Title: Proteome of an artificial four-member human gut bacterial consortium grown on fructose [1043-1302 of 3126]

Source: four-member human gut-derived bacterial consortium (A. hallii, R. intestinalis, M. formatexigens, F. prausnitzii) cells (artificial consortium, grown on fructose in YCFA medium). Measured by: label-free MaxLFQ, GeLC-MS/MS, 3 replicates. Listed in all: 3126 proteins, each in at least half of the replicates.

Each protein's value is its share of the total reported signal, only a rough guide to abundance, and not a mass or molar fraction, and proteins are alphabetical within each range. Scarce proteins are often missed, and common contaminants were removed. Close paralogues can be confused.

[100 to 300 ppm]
gene_or_accession	description	organism
CS1B02G405100.1.cds1		
CS5A02G482800.1		
CS5B02G115300.1		
CS7B02G176100.1		
EET58155.1	Biotin-requiring enzyme, partial	Marvinbryantia formatexigens
EET58207.1	ribosomal protein S15	Marvinbryantia formatexigens
EET58655.1	peptidyl-prolyl cis-trans isomerase, cyclophilin-type	Marvinbryantia formatexigens
EET58929.1	hypothetical protein BRYFOR_09035	Marvinbryantia formatexigens
EET59121.1	ABC transporter, solute-binding protein	Marvinbryantia formatexigens
EET59614.1	deoxyribose-phosphate aldolase	Marvinbryantia formatexigens
EET59797.1	hypothetical protein BRYFOR_08171	Marvinbryantia formatexigens
EET60124.1	adenylate kinase	Marvinbryantia formatexigens
EET60968.1	dipeptidase PepV	Marvinbryantia formatexigens
EET61654.1	hydrolyase, tartrate beta subunit/fumarate domain protein, Fe-S type	Marvinbryantia formatexigens
EET61672.1	CO dehydrogenase/acetyl-CoA synthase delta subunit	Marvinbryantia formatexigens
EET61700.1	ribosomal protein S16	Marvinbryantia formatexigens
EET61925.1	translation initiation factor IF-3	Marvinbryantia formatexigens
EET62672.1	3-oxoacyl-[acyl-carrier-protein] reductase	Marvinbryantia formatexigens
EET62674.1	putative acetyl-CoA carboxylase, biotin carboxyl carrier protein	Marvinbryantia formatexigens
EET62963.1	trigger factor	Marvinbryantia formatexigens
WP_005347555.1	50S ribosomal protein L15	
WP_005350607.1	phosphoglycerate kinase	
WP_005928869.1	N-acetyl-gamma-glutamyl-phosphate reductase	Faecalibacterium prausnitzii
WP_005929188.1	HAD family hydrolase	Faecalibacterium prausnitzii
WP_005929339.1	ornithine carbamoyltransferase	Faecalibacterium prausnitzii
WP_005929481.1	glycerophosphodiester phosphodiesterase	Faecalibacterium prausnitzii
WP_005930278.1	ATP synthase F0 subunit C	
WP_005930465.1	2-hydroxyglutaryl-CoA dehydratase	Faecalibacterium prausnitzii
WP_005930955.1	transglutaminase domain-containing protein	Faecalibacterium prausnitzii
WP_005931163.1	tRNA (adenosine(37)-N6)-threonylcarbamoyltransferase complex transferase subunit TsaD	Faecalibacterium prausnitzii
WP_005931305.1	UDP-N-acetylmuramate--L-alanine ligase	Faecalibacterium prausnitzii
WP_005931509.1	tRNA (adenosine(37)-N6)-threonylcarbamoyltransferase complex dimerization subunit type 1 TsaB	Faecalibacterium prausnitzii
WP_005931599.1	YbaB/EbfC family nucleoid-associated protein	Faecalibacterium prausnitzii
WP_005931780.1	acyl--CoA ligase	Faecalibacterium prausnitzii
WP_005932019.1	hypothetical protein	Faecalibacterium prausnitzii
WP_005932162.1	HlyD family efflux transporter periplasmic adaptor subunit	Faecalibacterium prausnitzii
WP_005932642.1	esterase family protein	Faecalibacterium prausnitzii
WP_005932884.1	RdgB/HAM1 family non-canonical purine NTP pyrophosphatase	Faecalibacterium prausnitzii
WP_005932885.1	YhbY family RNA-binding protein	
WP_005932955.1	aminoglycoside phosphotransferase family protein	Faecalibacterium prausnitzii
WP_005933125.1	ribosome maturation factor RimP	Faecalibacterium prausnitzii
WP_005933151.1	GntR family transcriptional regulator	Faecalibacterium prausnitzii
WP_005933373.1	RluA family pseudouridine synthase	Faecalibacterium prausnitzii
WP_005934470.1	MBL fold metallo-hydrolase	Faecalibacterium prausnitzii
WP_005934708.1	diguanylate cyclase	Faecalibacterium prausnitzii
WP_005934842.1	amylosucrase	Faecalibacterium prausnitzii
WP_005934879.1	aspartate--ammonia ligase	Faecalibacterium prausnitzii
WP_005935290.1	large conductance mechanosensitive channel protein MscL	Faecalibacterium prausnitzii
WP_005936151.1	deoxynucleoside kinase	Faecalibacterium prausnitzii
WP_006855338.1	type III pantothenate kinase	Roseburia intestinalis
WP_006855388.1	1,4-alpha-glucan branching protein GlgB	Roseburia intestinalis
WP_006855661.1	HDOD domain-containing protein	Roseburia intestinalis
WP_006855729.1	transcription termination/antitermination factor NusG	
WP_006855852.1	glycosyltransferase family 2 protein	Roseburia intestinalis
WP_006856045.1	oligoendopeptidase F	Roseburia intestinalis
WP_006856062.1	hypothetical protein	Roseburia intestinalis
WP_006856087.1		Roseburia intestinalis
WP_006856091.1	ribosome silencing factor	
WP_006856178.1	hypothetical protein	
WP_006856193.1	purine-nucleoside phosphorylase	Roseburia intestinalis
WP_006856200.1	carbohydrate ABC transporter permease	Roseburia intestinalis
WP_006856280.1	septation protein SpoVG	Roseburia intestinalis
WP_006856302.1	proline--tRNA ligase	Roseburia intestinalis
WP_006856319.1	hypoxanthine phosphoribosyltransferase	Roseburia intestinalis
WP_006856440.1	ATP-dependent Clp protease ATP-binding subunit	Roseburia intestinalis
WP_006856452.1	thioether cross-link-forming SCIFF peptide maturase	
WP_006856648.1	ABC transporter ATP-binding protein	Roseburia intestinalis
WP_006856684.1	hypothetical protein	Roseburia intestinalis
WP_006856931.1	M3 family oligoendopeptidase	Roseburia intestinalis
WP_006857484.1	flagellar motor switch protein FliM	
WP_006857690.1	arginine--tRNA ligase	Roseburia intestinalis
WP_006857746.1	response regulator transcription factor	Roseburia intestinalis
WP_006857790.1	YidC/Oxa1 family membrane protein insertase	Roseburia intestinalis
WP_006857850.1	preprotein translocase subunit SecY	Roseburia intestinalis
WP_006857923.1	HPr family phosphocarrier protein	
WP_006858263.1	UDP-glucose--hexose-1-phosphate uridylyltransferase	Roseburia intestinalis
WP_006858271.1	extracellular solute-binding protein	Roseburia intestinalis
WP_006858543.1	ribonuclease III	Roseburia intestinalis
WP_006858556.1	aminopeptidase P family protein	Roseburia intestinalis
WP_006858586.1	nicotinate phosphoribosyltransferase	Roseburia intestinalis
WP_006858755.1	leucine--tRNA ligase	Roseburia intestinalis
WP_015520185.1	3-isopropylmalate dehydrogenase	
WP_015520213.1	aspartate--ammonia ligase	
WP_015522243.1	Mrp/NBP35 family ATP-binding protein	Roseburia intestinalis
WP_015560506.1	phenylalanine--tRNA ligase subunit alpha	
WP_015560519.1	NADP-dependent isocitrate dehydrogenase	Roseburia intestinalis
WP_015561166.1	HPr family phosphocarrier protein	Roseburia intestinalis
WP_015561450.1	adenylosuccinate lyase	Roseburia intestinalis
WP_015561452.1	transketolase family protein	Roseburia intestinalis
WP_021907834.1	50S ribosomal protein L5	
WP_021908295.1	30S ribosomal protein S16	
WP_022112227.1	ABC transporter ATP-binding protein	Roseburia intestinalis
WP_035393258.1	putative manganese-dependent inorganic diphosphatase	Faecalibacterium prausnitzii
WP_035393512.1	C40 family peptidase	Faecalibacterium prausnitzii
WP_035394006.1	Zn-dependent alcohol dehydrogenase	Faecalibacterium prausnitzii
WP_035395013.1	UDP-N-acetylglucosamine 1-carboxyvinyltransferase	Faecalibacterium prausnitzii
WP_044922584.1	50S ribosomal protein L24	
WP_044998687.1	4-alpha-glucanotransferase	Roseburia intestinalis
WP_096241125.1	50S ribosomal protein L6	Anaerobutyricum hallii
WP_096241254.1	formate C-acetyltransferase	Anaerobutyricum hallii
WP_096241399.1	6,7-dimethyl-8-ribityllumazine synthase	Anaerobutyricum hallii
WP_097772525.1	30S ribosome-binding factor RbfA	Faecalibacterium prausnitzii
WP_097773098.1	ParB/RepB/Spo0J family partition protein	Faecalibacterium prausnitzii
WP_117533782.1	ECF transporter S component	Faecalibacterium prausnitzii
WP_134523033.1	C69 family dipeptidase	Roseburia intestinalis
WP_134523325.1	DegV family protein	Roseburia intestinalis
WP_134523479.1	nitrous oxidase accessory protein	Roseburia intestinalis

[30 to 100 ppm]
id	description	matched_species
CS1B02G405200.1.cds1		
CS4B02G017500.1		
CS4D02G016000.1		
CS5A02G457500.1.cds1		
CS6A02G009200.1		
EET58400.1	ribosomal protein S6	Marvinbryantia formatexigens
EET58679.1	ATP-dependent Clp endopeptidase, proteolytic subunit ClpP	Marvinbryantia formatexigens
EET58970.1	ribosomal protein S12	Marvinbryantia formatexigens
EET59386.1	threonine synthase	Marvinbryantia formatexigens
EET59599.1	ribose-5-phosphate isomerase B	Marvinbryantia formatexigens
EET59892.1	phosphoribosylaminoimidazole carboxylase, catalytic subunit	Marvinbryantia formatexigens
EET59899.1	hypothetical protein BRYFOR_08022	Marvinbryantia formatexigens
EET59959.1	hypothetical protein BRYFOR_08083	Marvinbryantia formatexigens
EET60021.1	purine nucleoside phosphorylase	Marvinbryantia formatexigens
EET60110.1	ribosomal protein L16	Marvinbryantia formatexigens
EET60623.1	ribosomal protein L13	Marvinbryantia formatexigens
EET60645.1	trypsin	Marvinbryantia formatexigens
EET60790.1	ABC transporter, ATP-binding protein	Marvinbryantia formatexigens
EET61060.1	hypothetical protein BRYFOR_07128	Marvinbryantia formatexigens
EET61104.1	hypothetical protein BRYFOR_06748	Marvinbryantia formatexigens
EET61609.1	glutamate synthase (NADPH), homotetrameric	Marvinbryantia formatexigens
EET61696.1	hypothetical protein BRYFOR_06379	Marvinbryantia formatexigens
EET62074.1	hypothetical protein BRYFOR_05737	Marvinbryantia formatexigens
EET62165.1	methionine adenosyltransferase	Marvinbryantia formatexigens
EET62669.1	acyl carrier protein	Marvinbryantia formatexigens
EET62832.1	electron transport complex, RnfABCDGE type, C subunit	Marvinbryantia formatexigens
WP_005344024.1	30S ribosomal protein S6	
WP_005344403.1	propanediol utilization microcompartment protein PduA	
WP_005920501.1	50S ribosomal protein L33	
WP_005928440.1	3-dehydroquinate synthase	Faecalibacterium prausnitzii
WP_005928470.1	FAD-dependent oxidoreductase	Faecalibacterium prausnitzii
WP_005928475.1	aminotransferase class I/II-fold pyridoxal phosphate-dependent enzyme	Faecalibacterium prausnitzii
WP_005928866.1	bifunctional glutamate N-acetyltransferase/amino-acid acetyltransferase ArgJ	Faecalibacterium prausnitzii
WP_005928905.1	hypothetical protein	Faecalibacterium prausnitzii
WP_005929072.1	magnesium transporter	Faecalibacterium prausnitzii
WP_005929099.1	NUDIX hydrolase	Faecalibacterium prausnitzii
WP_005929178.1	ParA family protein	Faecalibacterium prausnitzii
WP_005929771.1	hypothetical protein	Faecalibacterium prausnitzii
WP_005930062.1	UDP-N-acetylmuramoyl-tripeptide--D-alanyl-D-alanine ligase	Faecalibacterium prausnitzii
WP_005930258.1	ATP synthase F1 subunit epsilon	Faecalibacterium prausnitzii
WP_005931448.1	PAC domain protein	Faecalibacterium prausnitzii
WP_005931471.1	tagaturonate reductase	Faecalibacterium prausnitzii
WP_005931892.1	molybdate ABC transporter substrate-binding protein	Faecalibacterium prausnitzii
WP_005932176.1	DUF3783 domain-containing protein	Faecalibacterium prausnitzii
WP_005932247.1	ABC transporter permease	Faecalibacterium prausnitzii
WP_005932370.1	nitroreductase	Faecalibacterium prausnitzii
WP_005932696.1	methionyl-tRNA formyltransferase	Faecalibacterium prausnitzii
WP_005932729.1	pyrroline-5-carboxylate reductase	Faecalibacterium prausnitzii
WP_005932825.1	nicotinate phosphoribosyltransferase	Faecalibacterium prausnitzii
WP_005932946.1	hypothetical protein	Faecalibacterium prausnitzii
WP_005932961.1	carbohydrate ABC transporter substrate-binding protein	Faecalibacterium prausnitzii
WP_005933011.1	Rpn family recombination-promoting nuclease/putative transposase	Faecalibacterium prausnitzii
WP_005933083.1	F0F1 ATP synthase subunit alpha	Faecalibacterium prausnitzii
WP_005933129.1	hypothetical protein	Faecalibacterium prausnitzii
WP_005933163.1	HlyD family efflux transporter periplasmic adaptor subunit	Faecalibacterium prausnitzii
WP_005933443.1	coproporphyrinogen dehydrogenase HemZ	Faecalibacterium prausnitzii
WP_005933447.1	nucleoside kinase	Faecalibacterium prausnitzii
WP_005934168.1	1-deoxy-D-xylulose-5-phosphate synthase	Faecalibacterium prausnitzii
WP_005934431.1	N-acetylmannosamine-6-phosphate 2-epimerase	Faecalibacterium prausnitzii
WP_005934476.1	6-phosphofructokinase	Faecalibacterium prausnitzii
WP_005934583.1	AbrB/MazE/SpoVT family DNA-binding domain-containing protein	Faecalibacterium prausnitzii
WP_005934594.1	DUF262 domain-containing protein	Faecalibacterium prausnitzii
WP_005934750.1	flavodoxin	Faecalibacterium prausnitzii
WP_005934865.1	SAM-dependent methyltransferase	Faecalibacterium prausnitzii
WP_005934883.1	30S ribosomal protein S12 methylthiotransferase RimO	Faecalibacterium prausnitzii
WP_005935556.1	50S ribosomal protein L35	
WP_005935684.1	hypothetical protein	Faecalibacterium prausnitzii
WP_005936167.1	OadG family protein	Faecalibacterium prausnitzii
WP_005936465.1	fumarate hydratase	Faecalibacterium prausnitzii
WP_006855177.1	carbamoyl phosphate synthase small subunit	Roseburia intestinalis
WP_006855247.1	pyridoxal phosphate-dependent aminotransferase	Roseburia intestinalis
WP_006855267.1	ATP synthase F1 subunit gamma	
WP_006855360.1	undecaprenyldiphospho-muramoylpentapeptide beta-N-acetylglucosaminyltransferase	Roseburia intestinalis
WP_006855362.1	SCP2 sterol-binding domain-containing protein	Roseburia intestinalis
WP_006855820.1	DUF4317 domain-containing protein	Roseburia intestinalis
WP_006855939.1	ABC transporter permease	Roseburia intestinalis
WP_006856018.1	extracellular solute-binding protein	Roseburia intestinalis
WP_006856173.1	sulfide/dihydroorotate dehydrogenase-like FAD/NAD-binding protein	
WP_006856315.1	glyceraldehyde 3-phosphate reductase	Roseburia intestinalis
WP_006856339.1	SseB family protein	Roseburia intestinalis
WP_006856449.1	serine hydroxymethyltransferase	
WP_006856508.1	carboxypeptidase M32	Roseburia intestinalis
WP_006856567.1	hypothetical protein	Roseburia intestinalis
WP_006856568.1	peptidase T	Roseburia intestinalis
WP_006856580.1	stage 0 sporulation family protein	Roseburia intestinalis
WP_006856641.1	methyltransferase domain-containing protein	Roseburia intestinalis
WP_006856875.1	alpha-mannosidase	Roseburia intestinalis
WP_006857001.1	hypothetical protein	Roseburia intestinalis
WP_006857010.1	molecular chaperone DnaJ	Roseburia intestinalis
WP_006857026.1	substrate-binding domain-containing protein	
WP_006857119.1	zinc ribbon domain-containing protein	Roseburia intestinalis
WP_006857228.1	class I SAM-dependent rRNA methyltransferase	Roseburia intestinalis
WP_006857359.1	UDP-N-acetylglucosamine 4,6-dehydratase (inverting)	
WP_006857393.1	methyl-accepting chemotaxis protein	Roseburia intestinalis
WP_006857663.1	ABC transporter ATP-binding protein	Roseburia intestinalis
WP_006857737.1	DNA topoisomerase (ATP-hydrolyzing) subunit B	
WP_006857879.1	methyl-accepting chemotaxis protein	Roseburia intestinalis
WP_006857920.1	ribonuclease J	Roseburia intestinalis
WP_006857955.1	ATP-binding cassette domain-containing protein	Roseburia intestinalis
WP_006858126.1	xylulokinase	Roseburia intestinalis
WP_006858170.1	chemotaxis protein	Roseburia intestinalis
WP_006858268.1	hypothetical protein	Roseburia intestinalis
WP_006858540.1	30S ribosomal protein S16	
WP_006858542.1	signal recognition particle-docking protein FtsY	Roseburia intestinalis
WP_006858827.1	thioesterase family protein	Roseburia intestinalis
WP_006858915.1	DUF5050 domain-containing protein	Roseburia intestinalis
WP_006858971.1	ABC transporter permease subunit	Roseburia intestinalis
WP_006859077.1	ABC transporter ATP-binding protein	Roseburia intestinalis
WP_006859255.1	Stp1/IreP family PP2C-type Ser/Thr phosphatase	Roseburia intestinalis
WP_015521280.1	phosphate acyltransferase PlsX	Roseburia intestinalis
WP_015521551.1	M18 family aminopeptidase	Roseburia intestinalis
WP_015560217.1	Lrp/AsnC family transcriptional regulator	Roseburia intestinalis
WP_015560247.1	GNAT family N-acetyltransferase	Roseburia intestinalis
WP_021906997.1	tyrosine--tRNA ligase	Anaerobutyricum hallii
WP_021907745.1	serine hydroxymethyltransferase	
WP_021907751.1	hypothetical protein	
WP_021907780.1	glucose-6-phosphate isomerase	Anaerobutyricum hallii
WP_021907830.1	50S ribosomal protein L22	
WP_021907832.1	50S ribosomal protein L16	
WP_022111945.1	6-phosphofructokinase	Roseburia intestinalis
WP_022112240.1	NAD(P)-dependent glycerol-3-phosphate dehydrogenase	Roseburia intestinalis
WP_022112887.1	16S rRNA (cytosine(1402)-N(4))-methyltransferase RsmH	Roseburia intestinalis
WP_035393175.1	1-acyl-sn-glycerol-3-phosphate acyltransferase	Faecalibacterium prausnitzii
WP_035393228.1	UDP-glucose 4-epimerase GalE	Faecalibacterium prausnitzii
WP_035393312.1	tRNA 2-thiouridine(34) synthase MnmA	Faecalibacterium prausnitzii
WP_035394028.1	thioether cross-link-forming SCIFF peptide maturase	Faecalibacterium prausnitzii
WP_035394038.1	Stp1/IreP family PP2C-type Ser/Thr phosphatase	Faecalibacterium prausnitzii
WP_035394617.1	RICIN domain-containing protein	Faecalibacterium prausnitzii
WP_035394621.1	molecular chaperone DnaJ	Faecalibacterium prausnitzii
WP_035394629.1	LysR family transcriptional regulator	Faecalibacterium prausnitzii
WP_044998451.1	response regulator transcription factor	Roseburia intestinalis
WP_044998456.1	DeoR/GlpR transcriptional regulator	Roseburia intestinalis
WP_049938250.1	flagellar motor protein MotB	Roseburia intestinalis
WP_082241363.1	pyridoxal 5'-phosphate synthase glutaminase subunit PdxT	Roseburia intestinalis
WP_096239055.1	6-phosphofructokinase	Anaerobutyricum hallii
WP_096239082.1	peptidylprolyl isomerase	
WP_096239177.1	diaminopimelate dehydrogenase	Anaerobutyricum hallii
WP_096240432.1	argininosuccinate synthase	
WP_096240845.1	4-hydroxy-tetrahydrodipicolinate synthase	Anaerobutyricum hallii
WP_096241127.1	50S ribosomal protein L23	
WP_096241217.1	cysteine desulfurase NifS	Anaerobutyricum hallii
WP_097770603.1	PDZ domain-containing protein	Faecalibacterium prausnitzii
WP_097771883.1	CTP synthase	Faecalibacterium prausnitzii
WP_097771969.1	polyprenyl synthetase family protein	Faecalibacterium prausnitzii
WP_097772201.1	threonylcarbamoyl-AMP synthase	Faecalibacterium prausnitzii
WP_097773188.1	nucleotide exchange factor GrpE	Faecalibacterium prausnitzii
WP_099357252.1	exonuclease domain-containing protein	Faecalibacterium prausnitzii
WP_099357298.1	DUF1934 domain-containing protein	Faecalibacterium prausnitzii
WP_099357356.1	hypothetical protein	Faecalibacterium prausnitzii
WP_118487988.1	glycogen synthase GlgA	Roseburia intestinalis
WP_134523252.1	chemotaxis protein	Roseburia intestinalis
WP_134523425.1	peptidyl-prolyl cis-trans isomerase	Roseburia intestinalis
WP_157747387.1	extracellular solute-binding protein	Faecalibacterium prausnitzii